# Drosophila melanogaster Ns2 Nucleolar GTP-binding protein 2

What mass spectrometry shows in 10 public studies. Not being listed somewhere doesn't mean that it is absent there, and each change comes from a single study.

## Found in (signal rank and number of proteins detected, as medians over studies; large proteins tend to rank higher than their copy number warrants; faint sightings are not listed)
- S2R+ cells	#1700 of 4200 (1 study)
- whole body	#3200 of 4900 (2 studies, 2000 to 4400)
- larva	#3400 of 5100 (2 studies, 3300 to 3500)
- prepupa	#4000 of 6900 (1 study)

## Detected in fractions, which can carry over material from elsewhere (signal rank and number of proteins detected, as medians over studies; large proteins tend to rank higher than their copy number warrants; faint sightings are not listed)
- embryo, nuclear matrix	#280 of 1300 (1 study)
- L2-4 cells, final pellet	#480 of 3300 (1 study)

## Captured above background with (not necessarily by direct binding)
- cytosolic V5-TurboID vs lacZ without TurboID — NeutrAvidin pull-downs of biotinylated proteins from fat body of Drosophila melanogaster larvae 6 h after wing imaginal disc ablation — 40-fold (n=3)
- cytosolic V5-TurboID vs lacZ without TurboID — NeutrAvidin pull-downs of biotinylated proteins from fat body of Drosophila melanogaster larvae 0 h after wing imaginal disc ablation — 6.2-fold (n=3)
- Golgi Mgat2-TurboID vs lacZ without TurboID — NeutrAvidin pull-downs of biotinylated proteins from fat body of non-ablated Drosophila melanogaster larvae, sampled at the 0 h time point — 14-fold (n=3)
- cytosolic V5-TurboID vs lacZ without TurboID — NeutrAvidin pull-downs of biotinylated proteins from fat body of non-ablated Drosophila melanogaster larvae, sampled at the 0 h time point — 520-fold (n=3)
- Hrp48-GFP pull-down vs GFP alone — anti-GFP pull-downs from ovaries of transgenic Drosophila melanogaster flies — quantified only in Hrp48 (n=3)
- Vasa-GFP pull-down vs GFP alone — anti-GFP pull-downs from ovaries of transgenic Drosophila melanogaster flies — quantified only in Vasa (n=3)
- UV crosslinked vs non-crosslinked — oligo-dT polyA+ RNA pull-downs from Drosophila S2 cells — 9.3-fold (n=3)
- formaldehyde crosslinked vs non-crosslinked — oligo-dT polyA+ RNA pull-downs from Drosophila S2 cells — 5.9-fold (n=3)